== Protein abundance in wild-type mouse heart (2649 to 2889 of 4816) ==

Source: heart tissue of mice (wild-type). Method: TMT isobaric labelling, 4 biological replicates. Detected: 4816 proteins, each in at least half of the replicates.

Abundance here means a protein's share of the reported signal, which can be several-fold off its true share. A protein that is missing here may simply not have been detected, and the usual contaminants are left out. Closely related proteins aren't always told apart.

2649. Dph2 [14 ppm]
2650. Lmod3 [14 ppm]
2651. Ndufaf8 [14 ppm]
2652. Snap23 [14 ppm]
2653. Snrpe [14 ppm]
2654. Fbln2 [14 ppm]
2655. Chchd4 [14 ppm]
2656. Rap2b/Rap2a [14 ppm]
2657. Ppih [14 ppm]
2658. Mrps18b [14 ppm]
2659. Dnajc3 [14 ppm]
2660. Ifit3 [14 ppm]
2661. Naa10/Naa11 [14 ppm]
2662. Scgb1a1 [14 ppm]
2663. Cav3 [14 ppm]
2664. QNG1 [14 ppm]
2665. Aspscr1 [14 ppm]
2666. Snx9 [14 ppm]
2667. Timm29 [14 ppm]
2668. Col18a1 [14 ppm]
2669. Nub1 [14 ppm]
2670. Fnta [14 ppm]
2671. Mlec [14 ppm]
2672. Fubp3 [14 ppm]
2673. Pycr3 [14 ppm]
2674. Chd4 [14 ppm]
2675. Dpysl4 [14 ppm]
2676. Mocs3 [14 ppm]
2677. Rpia [14 ppm]
2678. Vps35l [14 ppm]
2679. Smap1 [14 ppm]
2680. Msrb3 [14 ppm]
2681. Lsm7 [14 ppm]
2682. Mtor [13 ppm]
2683. Nrp1 [13 ppm]
2684. Nt5c3b [13 ppm]
2685. Gad2 [13 ppm]
2686. Minpp1 [13 ppm]
2687. Selenom [13 ppm]
2688. Anks1a [13 ppm]
2689. Ap3b1 [13 ppm]
2690. Mrpl53 [13 ppm]
2691. Scoc [13 ppm]
2692. Sra1 [13 ppm]
2693. Entpd5 [13 ppm]
2694. Cox20 [13 ppm]
2695. Acbd3 [13 ppm]
2696. Vamp5 [13 ppm]
2697. Sparcl1 [13 ppm]
2698. Top1 [13 ppm]
2699. Icam1 [13 ppm]
2700. Gapvd1 [13 ppm]
2701. Ubqln4 [13 ppm]
2702. Cds2 [13 ppm]
2703. Gabarapl2 [13 ppm]
2704. Rbbp9 [13 ppm]
2705. Armc6 [13 ppm]
2706. Naa50 [13 ppm]
2707. Top2b [13 ppm]
2708. Slc25a34 [13 ppm]
2709. Erlec1 [13 ppm]
2710. Hmgn5 [13 ppm]
2711. Exoc1 [13 ppm]
2712. Dcakd [13 ppm]
2713. Pctp [13 ppm]
2714. Triap1 [13 ppm]
2715. Baz1b [13 ppm]
2716. Rbm25 [13 ppm]
2717. Golph3 [13 ppm]
2718. Gstt1 [13 ppm]
2719. Spon1 [13 ppm]
2720. Prune2 [13 ppm]
2721. Fkbp8 [13 ppm]
2722. Pgrmc2 [13 ppm]
2723. Mtrex [13 ppm]
2724. Trak1 [13 ppm]
2725. Cstf1 [13 ppm]
2726. Vps45 [13 ppm]
2727. Gpm6b [13 ppm]
2728. Atg16l1 [13 ppm]
2729. Qsox1 [13 ppm]
2730. Dguok [13 ppm]
2731. Mrpl18 [13 ppm]
2732. Agps [13 ppm]
2733. Uba5 [13 ppm]
2734. Mrps10 [13 ppm]
2735. Atp6v1g1 [13 ppm]
2736. Ntm [13 ppm]
2737. Foxred1 [13 ppm]
2738. Ube2o [13 ppm]
2739. Emc8 [13 ppm]
2740. Tmem205 [13 ppm]
2741. Prob1 [13 ppm]
2742. Paip1 [13 ppm]
2743. Polr2c [13 ppm]
2744. Trappc8 [13 ppm]
2745. Lsm6 [13 ppm]
2746. Atg3 [13 ppm]
2747. Lrrc59 [13 ppm]
2748. Arl3 [13 ppm]
2749. Myof [13 ppm]
2750. Pdcd10 [13 ppm]
2751. Abcb1a/Abcb1b [13 ppm]
2752. Ddi2 [13 ppm]
2753. Sco2 [13 ppm]
2754. Ppp2r3a [13 ppm]
2755. Nop58 [13 ppm]
2756. Trdn [12 ppm]
2757. Fam98a [12 ppm]
2758. Rnf114 [12 ppm]
2759. Lsamp [12 ppm]
2760. Ces2c [12 ppm]
2761. Optn [12 ppm]
2762. Clns1a [12 ppm]
2763. Acox2 [12 ppm]
2764. Lsm12 [12 ppm]
2765. Tomm40l [12 ppm]
2766. Ldah [12 ppm]
2767. Acot8 [12 ppm]
2768. Snapin [12 ppm]
2769. Ube2f [12 ppm]
2770. Mrps2 [12 ppm]
2771. Snrpc [12 ppm]
2772. Ubqln2 [12 ppm]
2773. Cryzl1 [12 ppm]
2774. C8g [12 ppm]
2775. Psmb10 [12 ppm]
2776. Wasf2 [12 ppm]
2777. Sms [12 ppm]
2778. Igtp [12 ppm]
2779. Alpl [12 ppm]
2780. Atl3 [12 ppm]
2781. Apom [12 ppm]
2782. Opcml [12 ppm]
2783. Lima1 [12 ppm]
2784. Fam114a2 [12 ppm]
2785. Pdxdc1 [12 ppm]
2786. Srp72 [12 ppm]
2787. Tcp11l2 [12 ppm]
2788. Xrn2 [12 ppm]
2789. Gaa [12 ppm]
2790. Cpn2 [12 ppm]
2791. Aldh16a1 [12 ppm]
2792. Pdxp [12 ppm]
2793. Cacnb2 [12 ppm]
2794. Trmt10c [12 ppm]
2795. Cert1 [12 ppm]
2796. Oga [12 ppm]
2797. Gfpt1 [12 ppm]
2798. Ipo4 [12 ppm]
2799. Crot [12 ppm]
2800. Srsf10 [12 ppm]
2801. Lrba [12 ppm]
2802. Smim12 [12 ppm]
2803. S100a4 [12 ppm]
2804. Mrpl55 [12 ppm]
2805. Mydgf [12 ppm]
2806. Hsd17b11 [12 ppm]
2807. Impa2 [12 ppm]
2808. Hsd17b12 [12 ppm]
2809. Enoph1 [12 ppm]
2810. Ccar1 [12 ppm]
2811. Brcc3 [12 ppm]
2812. Sart1 [12 ppm]
2813. Copz2 [12 ppm]
2814. Tubb6 [12 ppm]
2815. Ppp2r5d [12 ppm]
2816. Pycr1 [12 ppm]
2817. Tuba3a [12 ppm]
2818. Yap1 [12 ppm]
2819. Trappc4 [12 ppm]
2820. Hcls1 [12 ppm]
2821. Cyp27a1 [12 ppm]
2822. Lypla2 [12 ppm]
2823. Apod [12 ppm]
2824. Sdsl [12 ppm]
2825. Smap2 [12 ppm]
2826. Pon1 [12 ppm]
2827. Ece1 [12 ppm]
2828. Bnip3 [12 ppm]
2829. Timm17b [12 ppm]
2830. Fmnl1 [12 ppm]
2831. Commd9 [12 ppm]
2832. Prkce [12 ppm]
2833. Mapk9 [12 ppm]
2834. Atl2 [12 ppm]
2835. Arl1 [12 ppm]
2836. Nisch [11 ppm]
2837. Fmo1 [11 ppm]
2838. Phyhip [11 ppm]
2839. Cdc42bpb [11 ppm]
2840. Thumpd1 [11 ppm]
2841. Szrd1 [11 ppm]
2842. Klhl31 [11 ppm]
2843. Rps6kb1 [11 ppm]
2844. Srp9 [11 ppm]
2845. Ube2g2 [11 ppm]
2846. Fmc1 [11 ppm]
2847. Gar1 [11 ppm]
2848. Kif13a [11 ppm]
2849. Cwc15 [11 ppm]
2850. Dnlz [11 ppm]
2851. Dnajb1 [11 ppm]
2852. Rgs6 [11 ppm]
2853. Pin4 [11 ppm]
2854. Lnpk [11 ppm]
2855. Pcyt2 [11 ppm]
2856. Tax1bp3 [11 ppm]
2857. Dlg2 [11 ppm]
2858. Clec3b [11 ppm]
2859. Naglu [11 ppm]
2860. Ig kappa chain V-III region PC 6684 (P01670) [11 ppm]
2861. Txndc17 [11 ppm]
2862. Gbp7 [11 ppm]
2863. Dennd4c [11 ppm]
2864. Mrpl47 [11 ppm]
2865. Scamp3 [11 ppm]
2866. Ncbp2as2 [11 ppm]
2867. Dab2 [11 ppm]
2868. Itga5 [11 ppm]
2869. Rbbp4 [11 ppm]
2870. Tmx1 [11 ppm]
2871. Hsd11b1 [11 ppm]
2872. Dcun1d1 [11 ppm]
2873. Glrx2 [11 ppm]
2874. Tmt1a [11 ppm]
2875. Vta1 [11 ppm]
2876. Akt1s1 [11 ppm]
2877. Ncdn [11 ppm]
2878. Golga4 [11 ppm]
2879. Styxl2 [11 ppm]
2880. Atxn2l [11 ppm]
2881. Bag1 [11 ppm]
2882. Hacl1 [11 ppm]
2883. Arfip1 [11 ppm]
2884. Psmd10 [11 ppm]
2885. Rtn1 [11 ppm]
2886. Brd3 [11 ppm]
2887. Lyn [11 ppm]
2888. Mrps33 [11 ppm]
2889. Armc8 [11 ppm]